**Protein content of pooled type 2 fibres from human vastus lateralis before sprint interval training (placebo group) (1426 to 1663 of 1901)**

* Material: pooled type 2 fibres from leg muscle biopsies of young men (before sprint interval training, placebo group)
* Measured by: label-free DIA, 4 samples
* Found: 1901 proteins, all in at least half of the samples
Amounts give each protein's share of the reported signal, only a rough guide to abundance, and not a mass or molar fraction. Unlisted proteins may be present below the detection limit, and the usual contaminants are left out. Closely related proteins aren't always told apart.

| Gene | Description | Share (ppm) | Detected in |
| --- | --- | --- | --- |
| BCKDHB | 2-oxoisovalerate dehydrogenase subunit beta, mitochondrial | 16 | 3/4 |
| RAP1B/RAP1A | Ras-related protein Rap-1b | 16 | 4/4 |
| ATP1A1 | Sodium/potassium-transporting ATPase subunit alpha-1 | 16 | 3/4 |
| TMX3 | Protein disulfide-isomerase TMX3 | 16 | 4/4 |
| UBE3A | Ubiquitin-protein ligase E3A | 16 | 4/4 |
| DMAC2L | ATP synthase subunit s, mitochondrial | 16 | 4/4 |
| A2ML1 | Alpha-2-macroglobulin-like protein 1 | 16 | 3/4 |
| DUSP29 | Dual specificity phosphatase 29 | 16 | 4/4 |
| EIF3M | Eukaryotic translation initiation factor 3 subunit M | 16 | 4/4 |
| ACTR3 | Actin-related protein 3 | 16 | 4/4 |
| SIRT3 | NAD-dependent protein deacetylase sirtuin-3, mitochondrial | 16 | 4/4 |
| GLRX5 | Glutaredoxin-related protein 5, mitochondrial | 16 | 4/4 |
| EFTUD2 | 116 kDa U5 small nuclear ribonucleoprotein component | 16 | 4/4 |
| RAB14 | Ras-related protein Rab-14 | 16 | 4/4 |
| THBS4 | Thrombospondin-4 | 16 | 4/4 |
| RPS28 | Small ribosomal subunit protein eS28 | 16 | 4/4 |
| MAP1LC3B2/MAP1LC3B | Microtubule-associated protein 1 light chain 3 beta 2 | 16 | 4/4 |
| PMPCB | Mitochondrial-processing peptidase subunit beta | 16 | 4/4 |
| CHCHD4 | Mitochondrial intermembrane space import and assembly protein 40 | 16 | 4/4 |
| GSTT2/GSTT2B | Glutathione S-transferase theta-2 | 16 | 4/4 |
| RPS3A | Small ribosomal subunit protein eS1 | 16 | 4/4 |
| RIDA | 2-iminobutanoate/2-iminopropanoate deaminase | 16 | 4/4 |
| CNPY2 | Protein canopy homolog 2 | 16 | 4/4 |
| EMC7 | Endoplasmic reticulum membrane protein complex subunit 7 | 16 | 4/4 |
| MAP2K3 | Dual specificity mitogen-activated protein kinase kinase 3 | 15 | 4/4 |
| PPM1A | Protein phosphatase 1A | 15 | 4/4 |
| MAPRE1 | Microtubule-associated protein RP/EB family member 1 | 15 | 4/4 |
| MAN2C1 | Alpha-mannosidase 2C1 | 15 | 4/4 |
| ALPK3 | Alpha-protein kinase 3 | 15 | 4/4 |
| PPP1R27 | Protein phosphatase 1 regulatory subunit 27 | 15 | 4/4 |
| COPE | Coatomer subunit epsilon | 15 | 4/4 |
| COPB1 | Coatomer subunit beta | 15 | 4/4 |
| PPM1F | Protein phosphatase 1F | 15 | 4/4 |
| CDC42 | Cell division control protein 42 homolog | 15 | 4/4 |
| COPA | Coatomer subunit alpha | 15 | 4/4 |
| RPL17 | Large ribosomal subunit protein uL22 | 15 | 4/4 |
| AKR1C3 | Aldo-keto reductase family 1 member C3 | 15 | 4/4 |
| LRBA | Lipopolysaccharide-responsive and beige-like anchor protein | 15 | 4/4 |
| EIF4A3 | Eukaryotic initiation factor 4A-III | 15 | 4/4 |
| KPNA1 | Importin subunit alpha-5 | 15 | 4/4 |
| DAP3 | Small ribosomal subunit protein mS29 | 15 | 4/4 |
| EPB42 | Protein 4.2 | 15 | 4/4 |
| SUCLG2 | Succinate--CoA ligase [GDP-forming] subunit beta, mitochondrial | 15 | 4/4 |
| LACTB2 | Endoribonuclease LACTB2 | 15 | 4/4 |
| GPX7 | Glutathione peroxidase 7 | 15 | 4/4 |
| SH3GLB1 | Endophilin-B1 | 15 | 4/4 |
| SERPINA12 | Serpin A12 | 15 | 3/4 |
| FAM98A | Protein FAM98A | 15 | 4/4 |
| SPAG9 | C-Jun-amino-terminal kinase-interacting protein 4 | 15 | 4/4 |
| OPTN | Optineurin | 14 | 4/4 |
| TFRC | Transferrin receptor protein 1 | 14 | 3/4 |
| SYNE2 | Nesprin-2 | 14 | 4/4 |
| ARL1 | ADP-ribosylation factor-like protein 1 | 14 | 4/4 |
| CLINT1 | Clathrin interactor 1 | 14 | 4/4 |
| TGM2 | Protein-glutamine gamma-glutamyltransferase 2 | 14 | 4/4 |
| PTPN11 | Tyrosine-protein phosphatase non-receptor type 11 | 14 | 4/4 |
| TBCB | Tubulin-folding cofactor B | 14 | 4/4 |
| MAVS | Mitochondrial antiviral-signaling protein | 14 | 4/4 |
| PGM3 | Phosphoacetylglucosamine mutase | 14 | 4/4 |
| MT-CO3 | Cytochrome c oxidase subunit 3 | 14 | 4/4 |
| PAFAH1B3 | Platelet-activating factor acetylhydrolase IB subunit alpha1 | 14 | 4/4 |
| IBA57 | Iron-sulfur cluster assembly factor IBA57, mitochondrial | 14 | 4/4 |
| MCEE | Methylmalonyl-CoA epimerase, mitochondrial | 14 | 4/4 |
| SNX9 | Sorting nexin-9 | 14 | 4/4 |
| USP24 | Ubiquitin carboxyl-terminal hydrolase 24 | 14 | 4/4 |
| TSG101 | Tumor susceptibility gene 101 protein | 14 | 4/4 |
| DCAF6 | DDB1- and CUL4-associated factor 6 | 14 | 4/4 |
| TMPO | Lamina-associated polypeptide 2, isoforms beta/gamma | 14 | 3/4 |
| APRT | Adenine phosphoribosyltransferase | 14 | 4/4 |
| BCS1L | Mitochondrial chaperone BCS1 | 14 | 4/4 |
| KRT87P | Putative keratin-87 protein | 14 | 2/4 |
| ACTR1B | Beta-centractin | 14 | 4/4 |
| DMTN | Dematin | 14 | 4/4 |
| DNM3 | Dynamin-3 | 14 | 4/4 |
| RMDN1 | Regulator of microtubule dynamics protein 1 | 14 | 4/4 |
| THOP1 | Thimet oligopeptidase | 14 | 4/4 |
| SPR | Sepiapterin reductase | 14 | 4/4 |
| DYNC1I2 | Cytoplasmic dynein 1 intermediate chain 2 | 14 | 4/4 |
| HNRNPM | Heterogeneous nuclear ribonucleoprotein M | 14 | 4/4 |
| NUDT2 | Bis(5'-nucleosyl)-tetraphosphatase [asymmetrical] | 14 | 4/4 |
| SNCA | Alpha-synuclein | 14 | 4/4 |
| PAK2 | Serine/threonine-protein kinase PAK 2 | 14 | 4/4 |
| ZG16B | Pancreatic adenocarcinoma up-regulated factor | 13 | 4/4 |
| SMS | Spermine synthase | 13 | 4/4 |
| PMPCA | Mitochondrial-processing peptidase subunit alpha | 13 | 4/4 |
| EIF5 | Eukaryotic translation initiation factor 5 | 13 | 4/4 |
| TMED2 | Transmembrane emp24 domain-containing protein 2 | 13 | 4/4 |
| MOGS | Mannosyl-oligosaccharide glucosidase | 13 | 3/4 |
| HINT2 | Adenosine 5'-monophosphoramidase HINT2 | 13 | 4/4 |
| CES2 | Cocaine esterase | 13 | 4/4 |
| IVD | Isovaleryl-CoA dehydrogenase, mitochondrial | 13 | 4/4 |
| RPL11 | Large ribosomal subunit protein uL5 | 13 | 4/4 |
| TOMM70 | Mitochondrial import receptor subunit TOM70 | 13 | 4/4 |
| SPATA31C1 | Spermatogenesis-associated protein 31C1 | 13 | 4/4 |
| MAT2B | Methionine adenosyltransferase 2 subunit beta | 13 | 4/4 |
| GDI1 | Rab GDP dissociation inhibitor alpha | 13 | 4/4 |
| MAPRE3 | Microtubule-associated protein RP/EB family member 3 | 13 | 4/4 |
| GFM1 | Elongation factor G, mitochondrial | 13 | 4/4 |
| LYRM7 | Complex III assembly factor LYRM7 | 13 | 4/4 |
| B2M | Beta-2-microglobulin | 13 | 4/4 |
| ETF1 | Eukaryotic peptide chain release factor subunit 1 | 13 | 4/4 |
| RPS4X | Small ribosomal subunit protein eS4, X isoform | 13 | 4/4 |
| GNB2 | Guanine nucleotide-binding protein G(I)/G(S)/G(T) subunit beta-2 | 13 | 4/4 |
| RPL6 | Large ribosomal subunit protein eL6 | 12 | 4/4 |
| SQSTM1 | Sequestosome-1 | 12 | 4/4 |
| CPA4 | Carboxypeptidase A4 | 12 | 4/4 |
| OSBP | Oxysterol-binding protein 1 | 12 | 4/4 |
| CLNS1A | Methylosome subunit pICln | 12 | 3/4 |
| PSMD4 | 26S proteasome non-ATPase regulatory subunit 4 | 12 | 4/4 |
| ABHD16A | Phosphatidylserine lipase ABHD16A | 12 | 4/4 |
| RYR2 | Ryanodine receptor 2 | 12 | 2/4 |
| LPP | Lipoma-preferred partner | 12 | 4/4 |
| SEPTIN11 | Septin-11 | 12 | 4/4 |
| PGLYRP2 | N-acetylmuramoyl-L-alanine amidase | 12 | 4/4 |
| IRGQ | Immunity-related GTPase family Q protein | 12 | 4/4 |
| CDV3 | Protein CDV3 homolog | 12 | 4/4 |
| SLC25A46 | Mitochondrial outer membrane protein SLC25A46 | 12 | 4/4 |
| MICOS13 | MICOS complex subunit MIC13 | 12 | 4/4 |
| RCC1 | Regulator of chromosome condensation | 12 | 4/4 |
| RSU1 | Ras suppressor protein 1 | 12 | 4/4 |
| STRN3 | Striatin-3 | 12 | 4/4 |
| NXN | Nucleoredoxin | 12 | 4/4 |
| PKP1 | Plakophilin-1 | 12 | 4/4 |
| RRAS | Ras-related protein R-Ras | 12 | 4/4 |
| CHID1 | Chitinase domain-containing protein 1 | 12 | 4/4 |
| UBXN1 | UBX domain-containing protein 1 | 12 | 4/4 |
| ANK2 | Ankyrin-2 | 12 | 4/4 |
| NUDT21 | Cleavage and polyadenylation specificity factor subunit 5 | 12 | 3/4 |
| EIF3A | Eukaryotic translation initiation factor 3 subunit A | 12 | 4/4 |
| DCXR | L-xylulose reductase | 12 | 4/4 |
| USP47 | Ubiquitin carboxyl-terminal hydrolase 47 | 12 | 4/4 |
| RAB9A | Ras-related protein Rab-9A | 12 | 4/4 |
| PRMT1 | Protein arginine N-methyltransferase 1 | 12 | 4/4 |
| ARL3 | ADP-ribosylation factor-like protein 3 | 12 | 4/4 |
| FUS | RNA-binding protein FUS | 12 | 4/4 |
| MME | Neprilysin | 12 | 4/4 |
| NTMT1 | N-terminal Xaa-Pro-Lys N-methyltransferase 1 | 12 | 4/4 |
| DRG2 | Developmentally-regulated GTP-binding protein 2 | 12 | 4/4 |
| RPIA | Ribose-5-phosphate isomerase | 12 | 3/4 |
| LPIN1 | Phosphatidate phosphatase LPIN1 | 12 | 4/4 |
| YARS2 | Tyrosine--tRNA ligase, mitochondrial | 12 | 4/4 |
| DOHH | Deoxyhypusine hydroxylase | 12 | 4/4 |
| TXNRD2 | Thioredoxin reductase 2, mitochondrial | 11 | 3/4 |
| AGK | Acylglycerol kinase, mitochondrial | 11 | 3/4 |
| MAPK3 | Mitogen-activated protein kinase 3 | 11 | 3/4 |
| SERPIND1 | Heparin cofactor 2 | 11 | 4/4 |
| RABEP1 | Rab GTPase-binding effector protein 1 | 11 | 3/4 |
| NFU1 | NFU1 iron-sulfur cluster scaffold homolog, mitochondrial | 11 | 4/4 |
| RRAS2 | Ras-related protein R-Ras2 | 11 | 4/4 |
| TBRG4 | FAST kinase domain-containing protein 4 | 11 | 4/4 |
| ATL3 | Atlastin-3 | 11 | 3/4 |
| MRPL48 | Large ribosomal subunit protein mL48 | 11 | 4/4 |
| QNG1 | Queuosine 5'-phosphate N-glycosylase/hydrolase | 11 | 4/4 |
| MRPS7 | Small ribosomal subunit protein uS7m | 11 | 4/4 |
| HYPK | Huntingtin-interacting protein K | 11 | 4/4 |
| H3C1/H3-3A/H3C15 | Histone H3.1 | 11 | 4/4 |
| LMO7 | LIM domain only protein 7 | 11 | 4/4 |
| RAB6A | Ras-related protein Rab-6A | 11 | 4/4 |
| COPS7A | COP9 signalosome complex subunit 7a | 11 | 4/4 |
| SETD7 | Histone-lysine N-methyltransferase SETD7 | 11 | 3/4 |
| GAA | Lysosomal alpha-glucosidase | 11 | 4/4 |
| ERAP2 | Endoplasmic reticulum aminopeptidase 2 | 11 | 4/4 |
| PRKAG3 | 5'-AMP-activated protein kinase subunit gamma-3 | 11 | 4/4 |
| CDNF | Cerebral dopamine neurotrophic factor | 11 | 3/4 |
| CSRP1 | Cysteine and glycine-rich protein 1 | 11 | 4/4 |
| IDI1 | Isopentenyl-diphosphate Delta-isomerase 1 | 11 | 4/4 |
| MRPL19 | Large ribosomal subunit protein bL19m | 11 | 4/4 |
| COBL | Protein cordon-bleu | 11 | 4/4 |
| RAB18 | Ras-related protein Rab-18 | 11 | 4/4 |
| MRPS23 | Small ribosomal subunit protein mS23 | 11 | 4/4 |
| SEC23A | Protein transport protein Sec23A | 11 | 4/4 |
| ILF3 | Interleukin enhancer-binding factor 3 | 11 | 4/4 |
| CLIC4 | Chloride intracellular channel protein 4 | 11 | 4/4 |
| TUBB2A | Tubulin beta-2A chain | 11 | 4/4 |
| ARPC2 | Actin-related protein 2/3 complex subunit 2 | 11 | 4/4 |
| ATP5MJ | ATP synthase F(0) complex subunit j, mitochondrial | 11 | 4/4 |
| MAP2K6 | Dual specificity mitogen-activated protein kinase kinase 6 | 11 | 4/4 |
| ILK | Scaffold protein ILK | 10 | 4/4 |
| PNPT1 | Polyribonucleotide nucleotidyltransferase 1, mitochondrial | 10 | 3/4 |
| LETM1 | Mitochondrial proton/calcium exchanger protein | 10 | 4/4 |
| CAP1 | Adenylyl cyclase-associated protein 1 | 10 | 4/4 |
| SNTB2 | Beta-2-syntrophin | 10 | 4/4 |
| UBE2O | (E3-independent) E2 ubiquitin-conjugating enzyme | 10 | 4/4 |
| HUWE1 | E3 ubiquitin-protein ligase HUWE1 | 10 | 4/4 |
| MRPS34 | Small ribosomal subunit protein mS34 | 10 | 4/4 |
| EZR | Ezrin | 10 | 4/4 |
| UBL5 | Ubiquitin-like protein 5 | 10 | 4/4 |
| TOR1AIP1 | Torsin-1A-interacting protein 1 | 10 | 3/4 |
| IARS1 | Isoleucine--tRNA ligase, cytoplasmic | 10 | 4/4 |
| MPC2 | Mitochondrial pyruvate carrier 2 | 10 | 3/4 |
| GCLM | Glutamate--cysteine ligase regulatory subunit | 10 | 4/4 |
| MACROH2A1 | Core histone macro-H2A.1 | 10 | 2/4 |
| ESYT2 | Extended synaptotagmin-2 | 10 | 3/4 |
| NEDD4L | E3 ubiquitin-protein ligase NEDD4-like | 10 | 3/4 |
| COX11 | Cytochrome c oxidase assembly protein COX11, mitochondrial | 10 | 4/4 |
| BAG6 | Large proline-rich protein BAG6 | 10 | 4/4 |
| SUPV3L1 | ATP-dependent RNA helicase SUPV3L1, mitochondrial | 9.9 | 4/4 |
| PXN | Paxillin | 9.9 | 4/4 |
| TUBB4A | Tubulin beta-4A chain | 9.8 | 4/4 |
| LXN | Latexin | 9.8 | 4/4 |
| MRPL38 | Large ribosomal subunit protein mL38 | 9.8 | 4/4 |
| APMAP | Adipocyte plasma membrane-associated protein | 9.8 | 4/4 |
| CHMP4B | Charged multivesicular body protein 4b | 9.8 | 4/4 |
| YWHAH | 14-3-3 protein eta | 9.7 | 4/4 |
| NONO | Non-POU domain-containing octamer-binding protein | 9.7 | 4/4 |
| HBS1L | HBS1-like protein | 9.7 | 4/4 |
| LRRC14B | Leucine-rich repeat-containing protein 14B | 9.6 | 4/4 |
| CFB | Complement factor B | 9.6 | 4/4 |
| RAB12 | Ras-related protein Rab-12 | 9.6 | 4/4 |
| NUDT9 | ADP-ribose pyrophosphatase, mitochondrial | 9.6 | 4/4 |
| YARS1 | Tyrosine--tRNA ligase, cytoplasmic | 9.5 | 4/4 |
| SNRNP200 | U5 small nuclear ribonucleoprotein 200 kDa helicase | 9.5 | 4/4 |
| DCPS | m7GpppX diphosphatase | 9.5 | 4/4 |
| MYH11 | Myosin-11 | 9.5 | 4/4 |
| ILVBL | 2-hydroxyacyl-CoA lyase 2 | 9.5 | 4/4 |
| NDUFAF7 | Protein arginine methyltransferase NDUFAF7, mitochondrial | 9.5 | 4/4 |
| RPL15 | Large ribosomal subunit protein eL15 | 9.5 | 4/4 |
| DCUN1D1 | DCN1-like protein 1 | 9.4 | 4/4 |
| OSBPL1A | Oxysterol-binding protein-related protein 1 | 9.4 | 4/4 |
| PPP2R5A | Serine/threonine-protein phosphatase 2A 56 kDa regulatory subunit alpha isoform | 9.4 | 4/4 |
| PRPSAP1 | Phosphoribosyl pyrophosphate synthase-associated protein 1 | 9.3 | 4/4 |
| MTM1 | Myotubularin | 9.3 | 4/4 |
| PVALB | Parvalbumin alpha | 9.3 | 3/4 |
| PPIL3 | Peptidyl-prolyl cis-trans isomerase-like 3 | 9.3 | 4/4 |
| ARIH1 | E3 ubiquitin-protein ligase ARIH1 | 9.3 | 4/4 |
| DUSP23 | Dual specificity protein phosphatase 23 | 9.2 | 4/4 |
| LRRC39 | Leucine-rich repeat-containing protein 39 | 9.1 | 4/4 |
| USP7 | Ubiquitin carboxyl-terminal hydrolase 7 | 9.1 | 4/4 |
| FDXR | NADPH:adrenodoxin oxidoreductase, mitochondrial | 9.1 | 4/4 |
| NGLY1 | Peptide-N(4)-(N-acetyl-beta-glucosaminyl)asparagine amidase | 9.1 | 3/4 |
| ADK | Adenosine kinase | 9.1 | 4/4 |
| MMUT | Methylmalonyl-CoA mutase, mitochondrial | 9.1 | 3/4 |
| ERP44 | Endoplasmic reticulum resident protein 44 | 9.1 | 4/4 |
| MARCKS | Myristoylated alanine-rich C-kinase substrate | 9 | 4/4 |
| UBA6 | Ubiquitin-like modifier-activating enzyme 6 | 9 | 4/4 |
| TBC1D4 | TBC1 domain family member 4 | 9 | 4/4 |
| AKT2 | RAC-beta serine/threonine-protein kinase | 8.9 | 4/4 |
| HLA-B | HLA class I histocompatibility antigen, B alpha chain | 8.9 | 4/4 |